== Protein composition of human cerebrospinal fluid from adults investigated for Lyme neuroborreliosis and viral meningitis (rows 1–362 of 724) ==

Cerebrospinal fluid was collected by diagnostic lumbar puncture from adults with Lyme neuroborreliosis, a nervous system infection by tick-borne Borrelia burgdorferi sensu lato spirochetes, and from patients with viral meningitis, other forms of Lyme borreliosis, and controls with normal CSF findings. Here all of these groups are considered together. Neuroborreliosis cases were defined by a positive Borrelia-specific intrathecal antibody index, meaning antibodies are produced within the central nervous system. The digestion and short-gradient workflow was chosen for fast turnaround, which limits sensitivity for very scarce proteins such as chemokines and cytokines.

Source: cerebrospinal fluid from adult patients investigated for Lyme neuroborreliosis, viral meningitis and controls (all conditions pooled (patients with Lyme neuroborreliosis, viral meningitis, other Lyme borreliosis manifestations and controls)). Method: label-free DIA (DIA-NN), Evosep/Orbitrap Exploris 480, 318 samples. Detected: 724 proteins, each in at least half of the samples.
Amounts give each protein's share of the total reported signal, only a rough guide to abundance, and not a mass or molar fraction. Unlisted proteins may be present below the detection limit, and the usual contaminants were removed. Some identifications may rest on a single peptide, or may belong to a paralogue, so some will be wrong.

ALB: 300000 ppm; PTGDS: 82000 ppm; TTR: 65000 ppm; IGHG1: 58000 ppm; TF: 39000 ppm; SERPINA1: 34000 ppm; APOA1: 26000 ppm; ORM1: 25000 ppm; CST3: 24000 ppm; IGKC: 21000 ppm; IGLC7: 21000 ppm; IGHG2: 20000 ppm; HPX: 17000 ppm; APOE: 13000 ppm; APOD: 12000 ppm; IGHA1: 11000 ppm; B2M: 10000 ppm.
HP: 9800 ppm; CLU: 7300 ppm; C3: 6100 ppm; AGT: 5400 ppm; SERPINF1: 5200 ppm; SERPINC1: 4200 ppm; GC: 4200 ppm; IGHG3: 3900 ppm; SERPINA3: 3700 ppm; AHSG: 3300 ppm; CP: 3300 ppm; GSN: 3200 ppm; A2M: 3200 ppm; C4A: 3000 ppm; CHGB: 3000 ppm; SERPING1: 2900 ppm; SOD1: 2900 ppm.
A1BG: 2900 ppm; IGKV3-11/IGKV3D-11: 2700 ppm; KNG1: 2700 ppm; IGKV2D-29: 2600 ppm; IGKV3-7: 2400 ppm; DKK3: 2400 ppm; IGKV4-1: 2400 ppm; APOA2: 2300 ppm; IGHG4: 2300 ppm; IGFBP7: 2300 ppm; IGHV3OR16-9: 2000 ppm; IGKV3-20: 2000 ppm; SPP1: 1900 ppm; IGLL5: 1800 ppm; KLK6: 1800 ppm; IGHV3-7: 1600 ppm; THY1: 1500 ppm.
ORM2: 1500 ppm; RBP4: 1400 ppm; APOA4: 1400 ppm; IGHV3-23: 1400 ppm; C1QC: 1400 ppm; CNDP1: 1400 ppm; CFB: 1300 ppm; IGHM: 1300 ppm; LYZ: 1300 ppm; IGFBP6: 1200 ppm; CFH: 1200 ppm; IGHV3-15: 1200 ppm; APP: 1200 ppm; PLG: 1200 ppm; AZGP1: 1100 ppm; C1S: 1100 ppm; CHGA: 1100 ppm.
LGALS3BP: 1000 ppm; CLSTN1: 960 ppm; FGA: 950 ppm; ENPP2: 940 ppm; NCAM1: 940 ppm; FN1: 940 ppm; B4GAT1: 910 ppm; LRG1: 890 ppm; FGB: 870 ppm; HBD: 860 ppm; APOH: 860 ppm; APLP1: 840 ppm; F2: 830 ppm; NRCAM: 820 ppm; LUM: 820 ppm; FBLN1: 810 ppm; NPTXR: 800 ppm.
FGG: 790 ppm; HBA2: 760 ppm; CD14: 760 ppm; ITIH4: 760 ppm; SERPINA6: 740 ppm; IGKV2-28/IGKV2D-28: 740 ppm; SOD3: 730 ppm; C4B_2: 720 ppm; SPARCL1: 670 ppm; SCG3: 670 ppm; APOC3: 670 ppm; CLEC3B: 650 ppm; HBB: 650 ppm; C7: 630 ppm; NELL2: 620 ppm; ITIH2: 610 ppm; OGN: 600 ppm.
VGF: 590 ppm; CDC5L: 590 ppm; IGKV3D-20: 590 ppm; CNTN1: 570 ppm; VTN: 570 ppm; SCG5: 560 ppm; AMBP: 550 ppm; IGHV3-74: 550 ppm; IGHV6-1: 550 ppm; CHL1: 540 ppm; C5: 530 ppm; IGKV1-33/IGKV1D-33: 510 ppm; IGHV4-39: 510 ppm; CHI3L1: 500 ppm; C1R: 500 ppm; NPC2: 500 ppm; HRG: 500 ppm.
CFI: 480 ppm; NBL1: 480 ppm; NTM: 470 ppm; ACTB: 470 ppm; IGLV1-47: 460 ppm; APOC1: 460 ppm; PLTP: 460 ppm; CD44: 460 ppm; IGKV1-5: 460 ppm; CPE: 450 ppm; C9: 440 ppm; SERPIND1: 440 ppm; AFM: 410 ppm; NEGR1: 410 ppm; IGLV3-25: 400 ppm; IGLV1-51: 400 ppm; SERPINF2: 400 ppm.
SAA4: 390 ppm; IGHV3-49: 390 ppm; ITIH1: 390 ppm; COL6A1: 360 ppm; IGKV1-6: 360 ppm; CTSD: 350 ppm; IGLV7-46: 350 ppm; ACTC1: 350 ppm; IGKV1-39/IGKV1D-39: 330 ppm; PON1: 330 ppm; PAM: 330 ppm; ACTBL2: 330 ppm; PTPRZ1: 330 ppm; GM2A: 330 ppm; BCAN: 330 ppm; NPTX1: 330 ppm; IGLV3-9: 320 ppm.
IGKV2-24/IGKV2D-24: 310 ppm; IGHA2: 310 ppm; SCG2: 310 ppm; BTD: 300 ppm; F12: 290 ppm; C6: 290 ppm; CUTA: 290 ppm; IGHV5-51: 280 ppm; PLXDC2: 280 ppm; TIMP1: 280 ppm; PCOLCE: 280 ppm; RPS27A/UBA52/UBB/…: 270 ppm; PCSK1N: 270 ppm; IGKV1-27: 270 ppm; ATP6AP1: 270 ppm; IGHV2-70D: 260 ppm; CDH2: 260 ppm.
C1QB: 260 ppm; C2: 260 ppm; CADM4: 260 ppm; PENK: 250 ppm; JCHAIN: 240 ppm; EPHA4: 240 ppm; DAG1: 240 ppm; OPCML: 240 ppm; SERPINA4: 240 ppm; IGKV3D-15: 240 ppm; EFEMP1: 230 ppm; CDH13: 230 ppm; FAM3C: 230 ppm; PEBP4: 220 ppm; CADM3: 220 ppm; C1RL: 220 ppm; PROS1: 220 ppm.
EFNA1: 210 ppm; LSAMP: 200 ppm; CNTN2: 200 ppm; CADM1: 200 ppm; YIPF3: 190 ppm; SERPINA7: 190 ppm; CALR: 190 ppm; NCAM2: 190 ppm; CSF1R: 190 ppm; APOB: 190 ppm; CRTAC1: 190 ppm; CTSL: 190 ppm; OMG: 180 ppm; CFHR1: 180 ppm; APLP2: 180 ppm; HSPG2: 180 ppm; C8A: 180 ppm.
ISLR: 170 ppm; ALCAM: 170 ppm; LMAN2: 170 ppm; HPR: 170 ppm; IGKV1-13/IGKV1D-13: 170 ppm; CD59: 160 ppm; APOC2: 160 ppm; TXN: 160 ppm; MMP2: 150 ppm; CFD: 150 ppm; S100A8: 150 ppm; IGLV3-10: 150 ppm; GPX3: 150 ppm; IGLV8-61: 150 ppm; SEMA7A: 150 ppm; NRXN3: 140 ppm; IGLV2-8: 140 ppm.
S100A9: 140 ppm; CACNA2D1: 140 ppm; NCAN: 140 ppm; MCAM: 140 ppm; SIRPA: 140 ppm; GPR37L1: 140 ppm; ICOSLG: 130 ppm; RNASET2: 130 ppm; ENDOD1: 130 ppm; COL1A1: 130 ppm; CTSZ: 130 ppm; IGHV3-64D: 130 ppm; COL18A1: 130 ppm; PPIB: 130 ppm; ECRG4: 130 ppm; PI16: 130 ppm; SEZ6L2: 130 ppm.
NEO1: 130 ppm; IGFBP4: 130 ppm; APOM: 130 ppm; TGFBI: 120 ppm; IGLC2/IGLC3: 120 ppm; LAMP2: 120 ppm; SULF2: 120 ppm; SERPINI1: 120 ppm; AXL: 120 ppm; ECM1: 120 ppm; FSTL1: 120 ppm; PTPRG: 120 ppm; IGFBP2: 120 ppm; SEZ6L: 110 ppm; PEBP1: 110 ppm; LCP1: 110 ppm; RECK: 110 ppm.
RARRES2: 110 ppm; H4C16: 110 ppm; OMD: 110 ppm; IGLV3-19: 110 ppm; NUCB1: 110 ppm; IGLV2-11: 110 ppm; VSTM2A: 110 ppm; ALDOA: 110 ppm; MDH1: 110 ppm; C8B: 100 ppm; QPCT: 100 ppm; CTSB: 100 ppm; PROCR: 100 ppm; CPQ: 100 ppm; LCAT: 100 ppm; AGRN: 100 ppm; ADAM22: 99 ppm.
NRXN2: 98 ppm; IGSF8: 98 ppm; PPIA: 98 ppm; CSPG5: 96 ppm; MEGF8: 96 ppm; KLKB1: 96 ppm; TPI1: 95 ppm; RELN: 95 ppm; PGLYRP2: 95 ppm; APCS: 95 ppm; IGHV3-38: 94 ppm; LYNX1: 94 ppm; PRNP: 93 ppm; NFASC: 92 ppm; PFN1: 91 ppm; AGA: 91 ppm; C1QA: 90 ppm.
IGKV1-16: 89 ppm; ART3: 88 ppm; LDHB: 88 ppm; IGHD: 86 ppm; CPB2: 84 ppm; IGLV3-16: 84 ppm; TIMP2: 84 ppm; PTPRS: 83 ppm; EXTL2: 83 ppm; SELENOP: 81 ppm; NRXN1: 80 ppm; SELL: 80 ppm; FCGR3A: 79 ppm; QSOX1: 79 ppm; DBI: 78 ppm; PDIA3: 78 ppm; FCGBP: 77 ppm.
NID2: 77 ppm; IGHV1-2: 76 ppm; COLEC12: 75 ppm; SELENBP1: 75 ppm; GOT1: 75 ppm; RTN4RL2: 75 ppm; F5: 74 ppm; CTSH: 74 ppm; H2AC12/H2AC14/H2AC25/…: 73 ppm; VCAM1: 72 ppm; PRKCSH: 72 ppm; IGFALS: 71 ppm; LYVE1: 71 ppm; LRRC4B: 71 ppm; SLITRK1: 71 ppm; H2BC12/H2BC12L/H2BC13/…: 70 ppm; CPN2: 70 ppm.
IGKV1-8: 69 ppm; PRDX2: 69 ppm; IGHV3-72: 67 ppm; YWHAE: 66 ppm; PKM: 65 ppm; CYCS: 65 ppm; IGLV3-21: 65 ppm; CD163: 65 ppm; GOLM1: 64 ppm; PTPRN2: 64 ppm; IGKJ3: 64 ppm; HSPA5: 64 ppm; FGFR1: 64 ppm; ANG: 62 ppm; SSBP2/SSBP3: 62 ppm; IL6ST: 61 ppm; GGH: 61 ppm.
CBLN4: 61 ppm; FUCA2: 60 ppm; PVALB: 60 ppm; DCN: 59 ppm; SOD2: 59 ppm; DSC2: 59 ppm; NRN1: 59 ppm; IGHV2-26: 59 ppm; IGKJ1: 58 ppm; SDF4: 58 ppm; EZR: 57 ppm; VSIG4: 57 ppm; VCAN: 57 ppm; CSF1: 56 ppm; L1CAM: 55 ppm; UPTR: 55 ppm; EPDR1: 54 ppm.
IDS: 54 ppm; GNPTG: 53 ppm; IGF2: 53 ppm; VASN: 53 ppm; GSTP1: 52 ppm.

Albumin leads the list, with other plasma-derived proteins such as transferrin, alpha-1-antitrypsin and hemopexin also abundant, as expected because most CSF protein is filtered from blood. Brain- and choroid plexus-derived markers of CSF also rank highly: prostaglandin-H2 D-isomerase (beta-trace), transthyretin, cystatin C and apolipoprotein D, with neuronal secretory proteins such as secretogranin-1 and secretogranin-3 further down. The prominence of immunoglobulin chains partly reflects the inclusion of patients with intrathecal antibody production. Values are shares of total protein intensity, not absolute concentrations.